## Felis catus SNRPA1 U2A'/phosphoprotein 32 family A C-terminal domain-containing protein [A0ABI7WF99]

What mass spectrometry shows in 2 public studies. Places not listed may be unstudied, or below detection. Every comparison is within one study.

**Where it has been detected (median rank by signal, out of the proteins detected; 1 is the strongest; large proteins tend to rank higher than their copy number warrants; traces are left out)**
• renal cortex: #860 of 2600 (1 study)
• oocytes: #1400 of 3200 (1 study)
• renal medulla: #1300 of 2400 (1 study)